== PC O-16:0_16:1 ==

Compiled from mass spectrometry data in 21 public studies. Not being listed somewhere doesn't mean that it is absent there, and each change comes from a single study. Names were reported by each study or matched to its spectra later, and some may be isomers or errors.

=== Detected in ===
MIA PaCa-2 cells (Homo sapiens) [3 studies]
PANC-1 cells (Homo sapiens) [2 studies]
1771 cells (Canis lupus familiaris) [1 study]
17CM98 cells (Canis lupus familiaris) [1 study]
Abram cells (Canis lupus familiaris) [1 study]
Angus cells (Canis lupus familiaris) [1 study]
Bliley cells (Canis lupus familiaris) [1 study]
C2 cells (Canis lupus familiaris) [1 study]
CML10C2 cells (Canis lupus familiaris) [1 study]
CML6M cells (Canis lupus familiaris) [1 study]
CMT12 cells (Canis lupus familiaris) [1 study]
CMT27 cells (Canis lupus familiaris) [1 study]
CTAC cells (Canis lupus familiaris) [1 study]
Cindy-HSA cells (Canis lupus familiaris) [1 study]
D17 cells (Canis lupus familiaris) [1 study]
DH82 cells (Canis lupus familiaris) [1 study]
Den-HSA cells (Canis lupus familiaris) [1 study]
Gracie cells (Canis lupus familiaris) [1 study]
HMPOS cells (Canis lupus familiaris) [1 study]
Jones cells (Canis lupus familiaris) [1 study]
Kinsey cells (Canis lupus familiaris) [1 study]
McKinley cells (Canis lupus familiaris) [1 study]
Moresco cells (Canis lupus familiaris) [1 study]
Nike cells (Canis lupus familiaris) [1 study]
OS24 cells (Canis lupus familiaris) [1 study]
OSA8 cells (Canis lupus familiaris) [1 study]
PARKS cells (Canis lupus familiaris) [1 study]
SB cells (Canis lupus familiaris) [1 study]
STSA-1 cells (Canis lupus familiaris) [1 study]
Tyler1 cells (Canis lupus familiaris) [1 study]
Tyler2 cells (Canis lupus familiaris) [1 study]
Yamane cells (Canis lupus familiaris) [1 study]
HEK293 cells (Homo sapiens) [1 study]
K562 cells (Homo sapiens) [1 study]
tongue (Homo sapiens) [1 study]
dedifferentiated liposarcoma cells (Homo sapiens) [1 study]
subcutaneous adipose tissue (Homo sapiens) [1 study]
visceral adipose tissue (Homo sapiens) [1 study]
blood plasma (Homo sapiens) [1 study]
A375 cells (Homo sapiens) [1 study]
A549 cells (Homo sapiens) [1 study]
A549 cells (Homo sapiens with Rickettsia parkeri) [1 study]
HCT116 spheroids (Homo sapiens) [1 study]
HT-29 spheroids (Homo sapiens) [1 study]
U2OS cells (Homo sapiens) [1 study]
RCC4 cells (Homo sapiens) [1 study]
C2C12 cells (Mus musculus) [1 study]
testis (Mus musculus) [1 study]
embryonic fibroblasts (Mus musculus) [1 study]
lung airways (Mus musculus) [1 study]
bone marrow myeloid cells (Mus musculus) [1 study]
cultured cells (Mycoplasma mycoides) [1 study]
lung (Rattus norvegicus) [1 study]
white adipose tissue (Rattus norvegicus) [1 study]

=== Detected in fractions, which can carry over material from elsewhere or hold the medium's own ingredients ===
heart, mitochondria (Mus musculus) [1 study]

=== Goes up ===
human A375 melanoma cells; ranolazine vs no ranolazine, in vemurafenib-resistant cells: 3.1× (n=4)
human HCT 116 colorectal cancer spheroids; cerulenin (IC50, 48 h) vs control: 1.7× (n=5)
microdissected lung airways of adult female BALB/c mice; house dust mite sensitization vs saline, filtered air: 2.3× (n=8)
microdissected lung airways of adult male BALB/c mice; house dust mite sensitization vs saline, filtered air: 2.2× (n=8)

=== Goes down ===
human K562 cells; 1000 nM methotrexate (24 h) vs vehicle: 1.9× (n=10)
human MiaPaCa2 pancreatic cancer cells; gemcitabine-resistant vs control: 2.3× (n=3)
testis of 8-10 week old male C57BL/6J mice; Fads2 knockout vs wild type: 1.7× (n=3)